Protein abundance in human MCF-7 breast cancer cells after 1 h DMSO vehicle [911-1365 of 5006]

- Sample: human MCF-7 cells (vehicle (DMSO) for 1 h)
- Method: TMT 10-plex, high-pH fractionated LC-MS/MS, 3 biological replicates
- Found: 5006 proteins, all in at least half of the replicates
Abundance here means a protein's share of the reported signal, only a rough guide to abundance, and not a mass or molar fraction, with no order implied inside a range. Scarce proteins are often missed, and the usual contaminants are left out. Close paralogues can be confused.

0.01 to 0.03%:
symbol,name
AACS,Acetoacetyl-CoA synthetase
ACACA,Acetyl-CoA carboxylase 1
ACAT2,"Acetyl-CoA acetyltransferase, cytosolic"
ACO1,Cytoplasmic aconitate hydratase
ACTL6A,Actin-like protein 6A
ACTR1A,Alpha-centractin
ADNP,Activity-dependent neuroprotector homeobox protein
ADSS2,Adenylosuccinate synthetase isozyme 2
AFG3L2,Mitochondrial inner membrane m-AAA protease component AFG3L2
AGO2,Protein argonaute-2
AHCYL1,S-adenosylhomocysteine hydrolase-like protein 1
AIMP2,Aminoacyl tRNA synthase complex-interacting multifunctional protein 2
AIP,AH receptor-interacting protein
AK3,"GTP:AMP phosphotransferase AK3, mitochondrial"
AKR1A1,Aldo-keto reductase family 1 member A1
AKT1,RAC-alpha serine/threonine-protein kinase
ALDH6A1,"Methylmalonate-semialdehyde/malonate-semialdehyde dehydrogenase [acylating], mitochondrial"
ALDOC,Fructose-bisphosphate aldolase C
ALYREF,THO complex subunit 4
ANKHD1,Ankyrin repeat and KH domain-containing protein 1
ANP32E,Acidic leucine-rich nuclear phosphoprotein 32 family member E
AP3D1,AP-3 complex subunit delta-1
ARFGAP1,ADP-ribosylation factor GTPase-activating protein 1
ARFGAP2,ADP-ribosylation factor GTPase-activating protein 2
ARFGEF2,Brefeldin A-inhibited guanine nucleotide-exchange protein 2
ARL3,ADP-ribosylation factor-like protein 3
ARPC5,Actin-related protein 2/3 complex subunit 5
ARPC5L,Actin-related protein 2/3 complex subunit 5-like protein
ASNS,Asparagine synthetase [glutamine-hydrolyzing]
ATL3,Atlastin-3
ATP2A2,Sarcoplasmic/endoplasmic reticulum calcium ATPase 2
ATP5IF1,"ATPase inhibitor, mitochondrial"
ATP6V0D1,V-type proton ATPase subunit d 1
ATP6V1A,V-type proton ATPase catalytic subunit A
ATP6V1B2,"V-type proton ATPase subunit B, brain isoform"
ATP6V1C1,V-type proton ATPase subunit C 1
BAG6,Large proline-rich protein BAG6
BANF1,Barrier-to-autointegration factor
BCAS1,Breast carcinoma-amplified sequence 1
BLVRA,Biliverdin reductase A
BLVRB,Flavin reductase (NADPH)
BOLA2,BolA-like protein 2
BPNT1,"3'(2'),5'-bisphosphate nucleotidase 1"
BUB3,Mitotic checkpoint protein BUB3
CAPG,Macrophage-capping protein
CAPNS1,Calpain small subunit 1
CARM1,Histone-arginine methyltransferase CARM1
CAT,Catalase
CBR1,Carbonyl reductase [NADPH] 1
CD2AP,CD2-associated protein
CD9,CD9 antigen
CDC42,Cell division control protein 42 homolog
CDC42BPB,Serine/threonine-protein kinase MRCK beta
CDC5L,Cell division cycle 5-like protein
CDC73,Parafibromin
CDH1,Cadherin-1
CDK11B,Cyclin-dependent kinase 11B
CDV3,Protein CDV3 homolog
CHERP,Calcium homeostasis endoplasmic reticulum protein
CHMP1A,Charged multivesicular body protein 1a
CIAPIN1,Anamorsin
CIRBP,Cold-inducible RNA-binding protein
CIT,Citron Rho-interacting kinase
CKAP5,Cytoskeleton-associated protein 5
CLNS1A,Methylosome subunit pICln
CLPX,"ATP-dependent clpX-like chaperone, mitochondrial"
CLUH,Clustered mitochondria protein homolog
CNPY3,Protein canopy homolog 3
COG5,Conserved oligomeric Golgi complex subunit 5
COG7,Conserved oligomeric Golgi complex subunit 7
COMT,Catechol O-methyltransferase
COPS2,COP9 signalosome complex subunit 2
CORO7,Coronin-7
CPSF2,Cleavage and polyadenylation specificity factor subunit 2
CPSF7,Cleavage and polyadenylation specificity factor subunit 7
CSTF1,Cleavage stimulation factor subunit 1
CTBP1,C-terminal-binding protein 1
CTNNB1,Catenin beta-1
CTSB,Cathepsin B
CUL3,Cullin-3
CUL4B,Cullin-4B
CYCS,Cytochrome c
CYFIP1,Cytoplasmic FMR1-interacting protein 1
CYRIB,CYFIP-related Rac1 interactor B
DCTN3,Dynactin subunit 3
DCXR,L-xylulose reductase
DDAH1,"N(G),N(G)-dimethylarginine dimethylaminohydrolase 1"
DDAH2,Putative hydrolase DDAH2
DDT,D-dopachrome decarboxylase
DDX39B,Spliceosome RNA helicase DDX39B
DFFA,DNA fragmentation factor subunit alpha
DHFR,Dihydrofolate reductase
DIP2B,Disco-interacting protein 2 homolog B
DKC1,H/ACA ribonucleoprotein complex subunit DKC1
DLG1,Disks large homolog 1
DNAAF5,Dynein axonemal assembly factor 5
DNAJB11,DnaJ homolog subfamily B member 11
DNAJC13,DnaJ homolog subfamily C member 13
DNAJC7,DnaJ homolog subfamily C member 7
DNMT1,DNA (cytosine-5)-methyltransferase 1
DNPEP,Aspartyl aminopeptidase
DRG1,Developmentally-regulated GTP-binding protein 1
DTYMK,Thymidylate kinase
DUT,"Deoxyuridine 5'-triphosphate nucleotidohydrolase, mitochondrial"
DYNC1LI1,Cytoplasmic dynein 1 light intermediate chain 1
DYNC1LI2,Cytoplasmic dynein 1 light intermediate chain 2
ECI1,"Enoyl-CoA delta isomerase 1, mitochondrial"
EHD4,EH domain-containing protein 4
EIF2A,Eukaryotic translation initiation factor 2A
EIF2AK2,"Interferon-induced, double-stranded RNA-activated protein kinase"
EIF2B1,Translation initiation factor eIF2B subunit alpha
EIF2B3,Translation initiation factor eIF2B subunit gamma
EIF3D,Eukaryotic translation initiation factor 3 subunit D
EIF3F,Eukaryotic translation initiation factor 3 subunit F
EIF3M,Eukaryotic translation initiation factor 3 subunit M
ELAC2,Zinc phosphodiesterase ELAC protein 2
ELP1,Elongator complex protein 1
ENOPH1,Enolase-phosphatase E1
ENSA,Alpha-endosulfine
EPB41L2,Band 4.1-like protein 2
EPCAM,Epithelial cell adhesion molecule
EPS8,Epidermal growth factor receptor kinase substrate 8
EPS8L2,Epidermal growth factor receptor kinase substrate 8-like protein 2
ERH,Enhancer of rudimentary homolog
ERLIN2,Erlin-2
ERO1A,ERO1-like protein alpha
ESRP1,Epithelial splicing regulatory protein 1
EXOC1,Exocyst complex component 1
FABP5,Fatty acid-binding protein 5
FAM50A,Protein FAM50A
FANCI,Fanconi anemia group I protein
FARSA,Phenylalanine--tRNA ligase alpha subunit
FKBP15,FK506-binding protein 15
FKBP5,Peptidyl-prolyl cis-trans isomerase FKBP5
FLOT2,Flotillin-2
FMR1,Fragile X messenger ribonucleoprotein 1
FUT8,"Alpha-(1,6)-fucosyltransferase"
FXR1,RNA-binding protein FXR1
FYCO1,FYVE and coiled-coil domain-containing protein 1
G3BP2,Ras GTPase-activating protein-binding protein 2
GAA,Lysosomal alpha-glucosidase
GAK,Cyclin-G-associated kinase
GALK1,Galactokinase
GAN,Gigaxonin
GBF1,Golgi-specific brefeldin A-resistance guanine nucleotide exchange factor 1
GCSH,"Glycine cleavage system H protein, mitochondrial"
GET3,ATPase GET3
GLB1,Beta-galactosidase
GMFB,Glia maturation factor beta
GNA13,Guanine nucleotide-binding protein subunit alpha-13
GNAI3,Guanine nucleotide-binding protein G(i) subunit alpha-3
GNB2,Guanine nucleotide-binding protein G(I)/G(S)/G(T) subunit beta-2
GNL3,Guanine nucleotide-binding protein-like 3
GNPDA1,Glucosamine-6-phosphate deaminase 1
GOLGA2,Golgin subfamily A member 2
GOPC,Golgi-associated PDZ and coiled-coil motif-containing protein
GRHPR,Glyoxylate reductase/hydroxypyruvate reductase
GRIPAP1,GRIP1-associated protein 1
GSTO1,Glutathione S-transferase omega-1
H1-2,Histone H1.2
H1-4,Histone H1.4
H2AC4,Histone H2A type 1-B/E
H2AZ1,Histone H2A.Z
H3C1,Histone H3.1
HEBP1,Heme-binding protein 1
HEBP2,Heme-binding protein 2
HELZ2,3'-5' exoribonuclease HELZ2
HEXA,Beta-hexosaminidase subunit alpha
HIBADH,"3-hydroxyisobutyrate dehydrogenase, mitochondrial"
HIP1R,Huntingtin-interacting protein 1-related protein
HMGB2,High mobility group protein B2
HSBP1,Heat shock factor-binding protein 1
HSPA14,Heat shock 70 kDa protein 14
HSPA4L,Heat shock 70 kDa protein 4L
IDH3A,"Isocitrate dehydrogenase [NAD] subunit alpha, mitochondrial"
IDI1,Isopentenyl-diphosphate Delta-isomerase 1
IFI35,Interferon-induced 35 kDa protein
INPP4B,Inositol polyphosphate 4-phosphatase type II
INPPL1,"Phosphatidylinositol 3,4,5-trisphosphate 5-phosphatase 2"
IPO9,Importin-9
ISG15,Ubiquitin-like protein ISG15
ITGAV,Integrin alpha-V
ITPA,Inosine triphosphate pyrophosphatase
IVD,"Isovaleryl-CoA dehydrogenase, mitochondrial"
JPT1,Jupiter microtubule associated homolog 1
KDM1A,Lysine-specific histone demethylase 1A
KIF11,Kinesin-like protein KIF11
L2HGDH,"L-2-hydroxyglutarate dehydrogenase, mitochondrial"
LACTB2,Endoribonuclease LACTB2
LAMP1,Lysosome-associated membrane glycoprotein 1
LARP4,La-related protein 4
LARP4B,La-related protein 4B
LGALS3BP,Galectin-3-binding protein
LIMA1,LIM domain and actin-binding protein 1
LMAN2,Vesicular integral-membrane protein VIP36
LRBA,Lipopolysaccharide-responsive and beige-like anchor protein
LRPAP1,Alpha-2-macroglobulin receptor-associated protein
LSM2,U6 snRNA-associated Sm-like protein LSm2
LUC7L,Putative RNA-binding protein Luc7-like 1
LUC7L2,Putative RNA-binding protein Luc7-like 2
LXN,Latexin
MAGOHB,Protein mago nashi homolog 2
MANF,Mesencephalic astrocyte-derived neurotrophic factor
MAP2K2,Dual specificity mitogen-activated protein kinase kinase 2
MAP7,Ensconsin
MAPK3,Mitogen-activated protein kinase 3
MIF,Macrophage migration inhibitory factor
MKI67,Proliferation marker protein Ki-67
MOV10,Helicase MOV-10
MRPL12,Large ribosomal subunit protein bL12m
MRPS22,Small ribosomal subunit protein mS22
MRPS9,Small ribosomal subunit protein uS9m
MRTO4,mRNA turnover protein 4 homolog
MSH6,DNA mismatch repair protein Msh6
MSI2,RNA-binding protein Musashi homolog 2
MTCH2,Mitochondrial carrier homolog 2
MTDH,Protein LYRIC
MTHFD1L,"Monofunctional C1-tetrahydrofolate synthase, mitochondrial"
MTREX,Exosome RNA helicase MTR4
MX1,Interferon-induced GTP-binding protein Mx1
MYDGF,Myeloid-derived growth factor
NAGK,N-acetyl-D-glucosamine kinase
NAPG,Gamma-soluble NSF attachment protein
NARS1,"Asparagine--tRNA ligase, cytoplasmic"
NCBP1,Nuclear cap-binding protein subunit 1
NCKAP1,Nck-associated protein 1
NDUFAB1,"Acyl carrier protein, mitochondrial"
NIT2,Omega-amidase NIT2
NMD3,60S ribosomal export protein NMD3
NMI,N-myc-interactor
NOL11,Nucleolar protein 11
NOP56,Nucleolar protein 56
NOP58,Nucleolar protein 58
NPEPL1,Probable aminopeptidase NPEPL1
NRDC,Nardilysin
NSFL1C,NSFL1 cofactor p47
NT5DC1,5'-nucleotidase domain-containing protein 1
NUCB2,Nucleobindin-2
NUCKS1,Nuclear ubiquitous casein and cyclin-dependent kinase substrate 1
NUDT21,Cleavage and polyadenylation specificity factor subunit 5
NUDT5,ADP-sugar pyrophosphatase
NUP133,Nuclear pore complex protein Nup133
NUP155,Nuclear pore complex protein Nup155
NUP50,Nuclear pore complex protein Nup50
NUP62,Nuclear pore glycoprotein p62
OAS3,2'-5'-oligoadenylate synthase 3
OAT,"Ornithine aminotransferase, mitochondrial"
OGT,UDP-N-acetylglucosamine--peptide N-acetylglucosaminyltransferase 110 kDa subunit
OSBP,Oxysterol-binding protein 1
PACSIN2,Protein kinase C and casein kinase substrate in neurons protein 2
PAF1,RNA polymerase II-associated factor 1 homolog
PAFAH1B1,Platelet-activating factor acetylhydrolase IB subunit beta
PARN,Poly(A)-specific ribonuclease PARN
PBDC1,Protein PBDC1
PBK,Lymphokine-activated killer T-cell-originated protein kinase
PCYOX1,Prenylcysteine oxidase 1
PCYT2,Ethanolamine-phosphate cytidylyltransferase
PDCD11,Protein RRP5 homolog
PDHA1,"Pyruvate dehydrogenase E1 component subunit alpha, somatic form, mitochondrial"
PDXK,Pyridoxal kinase
PES1,Pescadillo homolog
PFAS,Phosphoribosylformylglycinamidine synthase
PFDN2,Prefoldin subunit 2
PFDN5,Prefoldin subunit 5
PGAM5,"Serine/threonine-protein phosphatase PGAM5, mitochondrial"
PGM3,Phosphoacetylglucosamine mutase
PHPT1,14 kDa phosphohistidine phosphatase
PICALM,Phosphatidylinositol-binding clathrin assembly protein
PKP3,Plakophilin-3
PLOD2,"Procollagen-lysine,2-oxoglutarate 5-dioxygenase 2"
PMM2,Phosphomannomutase 2
PMPCA,Mitochondrial-processing peptidase subunit alpha
PMPCB,Mitochondrial-processing peptidase subunit beta
POLR2C,DNA-directed RNA polymerase II subunit RPB3
POP1,Ribonucleases P/MRP protein subunit POP1
POR,NADPH--cytochrome P450 reductase
PPFIA1,Liprin-alpha-1
PPME1,Protein phosphatase methylesterase 1
PPP2CB,Serine/threonine-protein phosphatase 2A catalytic subunit beta isoform
PPP2R2A,Serine/threonine-protein phosphatase 2A 55 kDa regulatory subunit B alpha isoform
PPP3CA,Protein phosphatase 3 catalytic subunit alpha
PPP3R1,Calcineurin subunit B type 1
PPP4R3A,Serine/threonine-protein phosphatase 4 regulatory subunit 3A
PPP5C,Serine/threonine-protein phosphatase 5
PRKCD,Protein kinase C delta type
PRPF3,U4/U6 small nuclear ribonucleoprotein Prp3
PRPF4,U4/U6 small nuclear ribonucleoprotein Prp4
PRPS2,Ribose-phosphate pyrophosphokinase 2
PRRC2C,Protein PRRC2C
PSIP1,PC4 and SFRS1-interacting protein
PSMB6,Proteasome subunit beta type-6
PSMD10,26S proteasome non-ATPase regulatory subunit 10
PSMD14,26S proteasome non-ATPase regulatory subunit 14
PSMD5,26S proteasome non-ATPase regulatory subunit 5
PSMD8,26S proteasome non-ATPase regulatory subunit 8
PSMD9,26S proteasome non-ATPase regulatory subunit 9
PSME3,Proteasome activator complex subunit 3
PTGES2,Prostaglandin E synthase 2
PTPA,Serine/threonine-protein phosphatase 2A activator
PTPN23,Tyrosine-protein phosphatase non-receptor type 23
PUS7,Pseudouridylate synthase 7 homolog
RAB18,Ras-related protein Rab-18
RAB1B,Ras-related protein Rab-1B
RAB21,Ras-related protein Rab-21
RAB3GAP1,Rab3 GTPase-activating protein catalytic subunit
RAB3GAP2,Rab3 GTPase-activating protein non-catalytic subunit
RABGGTA,Geranylgeranyl transferase type-2 subunit alpha
RAC1,Ras-related C3 botulinum toxin substrate 1
RAD21,Double-strand-break repair protein rad21 homolog
RAD23B,UV excision repair protein RAD23 homolog B
RAE1,mRNA export factor RAE1
RAP1GDS1,Rap1 GTPase-GDP dissociation stimulator 1
RBBP4,Histone-binding protein RBBP4
RBBP5,Retinoblastoma-binding protein 5
RBM10,RNA-binding protein 10
RBM12,RNA-binding protein 12
RBM17,Splicing factor 45
RBM39,RNA-binding protein 39
RBM8A,RNA-binding protein 8A
RCC1,Regulator of chromosome condensation
RCN2,Reticulocalbin-2
RECQL,ATP-dependent DNA helicase Q1
RHOA,Transforming protein RhoA
RNF20,E3 ubiquitin-protein ligase BRE1A
RNMT,mRNA cap guanine-N(7) methyltransferase
RO60,RNA-binding protein RO60
RPAP3,RNA polymerase II-associated protein 3
RPL15,Large ribosomal subunit protein eL15
RPL22,Large ribosomal subunit protein eL22
RPL31,Large ribosomal subunit protein eL31
RPL35,Large ribosomal subunit protein uL29
RPL37A,Large ribosomal subunit protein eL43
RPLP1,Large ribosomal subunit protein P1
RPN2,Dolichyl-diphosphooligosaccharide--protein glycosyltransferase subunit 2
RPS20,Small ribosomal subunit protein uS10
RPS28,Small ribosomal subunit protein eS28
RRM2,Ribonucleoside-diphosphate reductase subunit M2
RRP12,RRP12-like protein
RSF1,Remodeling and spacing factor 1
RSU1,Ras suppressor protein 1
RTF1,RNA polymerase-associated protein RTF1 homolog
S100P,Protein S100-P
SAFB,Scaffold attachment factor B1
SARNP,SAP domain-containing ribonucleoprotein
SBDS,Ribosome maturation protein SBDS
SCP2,Sterol carrier protein 2
SCPEP1,Retinoid-inducible serine carboxypeptidase
SCRIB,Protein scribble homolog
SEC13,Protein SEC13 homolog
SEC16A,Protein transport protein Sec16A
SEC22B,Vesicle-trafficking protein SEC22b
SEC23IP,SEC23-interacting protein
SERPINB1,Leukocyte elastase inhibitor
SERPINB6,Serpin B6
SF1,Splicing factor 1
SFXN1,Sideroflexin-1
SGTA,Small glutamine-rich tetratricopeptide repeat-containing protein alpha
SLC1A5,Neutral amino acid transporter B(0)
SLC25A13,"Electrogenic aspartate/glutamate antiporter SLC25A13, mitochondrial"
SLC25A6,ADP/ATP translocase 3
SMARCA4,SWI/SNF-related matrix-associated actin-dependent regulator of chromatin subfamily A member 4
SMARCE1,SWI/SNF-related matrix-associated actin-dependent regulator of chromatin subfamily E member 1
SNRNP70,U1 small nuclear ribonucleoprotein 70 kDa
SNRPA,U1 small nuclear ribonucleoprotein A
SNRPB,Small nuclear ribonucleoprotein-associated proteins B and B'
SNRPD3,Small nuclear ribonucleoprotein Sm D3
SNU13,NHP2-like protein 1
SORD,Sorbitol dehydrogenase
SRI,Sorcin
SRP14,Signal recognition particle 14 kDa protein
SRP68,Signal recognition particle subunit SRP68
SRP9,Signal recognition particle 9 kDa protein
SRSF2,Serine/arginine-rich splicing factor 2
SRSF5,Serine/arginine-rich splicing factor 5
SSH3,Protein phosphatase Slingshot homolog 3
STAM,Signal transducing adapter molecule 1
STAM2,Signal transducing adapter molecule 2
STARD10,START domain-containing protein 10
STK26,Serine/threonine-protein kinase 26
STOM,Stomatin
STXBP2,Syntaxin-binding protein 2
STXBP3,Syntaxin-binding protein 3
SUCLG1,"Succinate--CoA ligase [ADP/GDP-forming] subunit alpha, mitochondrial"
SUMO3,Small ubiquitin-related modifier 3
SUPT5H,Transcription elongation factor SPT5
SUPT6H,Transcription elongation factor SPT6
SURF6,Surfeit locus protein 6
TACO1,Translational activator of cytochrome c oxidase 1
TARDBP,TAR DNA-binding protein 43
TATDN1,Deoxyribonuclease TATDN1
TBC1D15,TBC1 domain family member 15
TBCB,Tubulin-folding cofactor B
TBCD,Tubulin-specific chaperone D
TBL1XR1,F-box-like/WD repeat-containing protein TBL1XR1
TBL3,Transducin beta-like protein 3
TCEA1,Transcription elongation factor A protein 1
TFAM,"Transcription factor A, mitochondrial"
TGM2,Protein-glutamine gamma-glutamyltransferase 2
THOP1,Thimet oligopeptidase
THRAP3,Thyroid hormone receptor-associated protein 3
THUMPD1,THUMP domain-containing protein 1
THUMPD3,tRNA (guanine(6)-N(2))-methyltransferase THUMP3
TIAL1,Nucleolysin TIAR
TIMM44,Mitochondrial import inner membrane translocase subunit TIM44
TIMM50,Mitochondrial import inner membrane translocase subunit TIM50
TJP2,Tight junction protein 2
TMF1,TATA element modulatory factor
TMX1,Thioredoxin-related transmembrane protein 1
TNKS1BP1,182 kDa tankyrase-1-binding protein
TNPO3,Transportin-3
TOMM40,Mitochondrial import receptor subunit TOM40 homolog
TRIM16,Tripartite motif-containing protein 16
TRMT10C,tRNA methyltransferase 10 homolog C
TRNT1,"CCA tRNA nucleotidyltransferase 1, mitochondrial"
TSFM,"Elongation factor Ts, mitochondrial"
TSG101,Tumor susceptibility gene 101 protein
TSN,Translin
TSNAX,Translin-associated protein X
TST,Thiosulfate sulfurtransferase
TTC1,Tetratricopeptide repeat protein 1
TWF1,Twinfilin-1
TXLNA,Alpha-taxilin
TXNDC17,Thioredoxin domain-containing protein 17
U2AF1,Splicing factor U2AF 35 kDa subunit
UBA6,Ubiquitin-like modifier-activating enzyme 6
UBE2K,Ubiquitin-conjugating enzyme E2 K
UBE2L3,Ubiquitin-conjugating enzyme E2 L3
UBE2M,NEDD8-conjugating enzyme Ubc12
UBE2N,Ubiquitin-conjugating enzyme E2 N
UBE2O,(E3-independent) E2 ubiquitin-conjugating enzyme
UFD1,Ubiquitin recognition factor in ER-associated degradation protein 1
UQCRB,Cytochrome b-c1 complex subunit 7
USP32,Ubiquitin carboxyl-terminal hydrolase 32
USP8,Ubiquitin carboxyl-terminal hydrolase 8
UTP14A,U3 small nucleolar RNA-associated protein 14 homolog A
VAC14,Protein VAC14 homolog
VASP,Vasodilator-stimulated phosphoprotein
VAT1,Synaptic vesicle membrane protein VAT-1 homolog
VDAC3,Non-selective voltage-gated ion channel VDAC3
VPS26A,Vacuolar protein sorting-associated protein 26A
VPS29,Vacuolar protein sorting-associated protein 29
VPS45,Vacuolar protein sorting-associated protein 45
VPS4A,Vacuolar protein sorting-associated protein 4A
WASHC2A,WASH complex subunit 2A
WBP11,WW domain-binding protein 11
WDR12,Ribosome biogenesis protein WDR12
WDR44,WD repeat-containing protein 44
WNK1,Serine/threonine-protein kinase WNK1
XPNPEP1,Xaa-Pro aminopeptidase 1
YKT6,Synaptobrevin homolog YKT6
YLPM1,YLP motif-containing protein 1
YME1L1,ATP-dependent zinc metalloprotease YME1L1
ZC3H18,Zinc finger CCCH domain-containing protein 18
ZC3HAV1,Zinc finger CCCH-type antiviral protein 1
ZFR,Zinc finger RNA-binding protein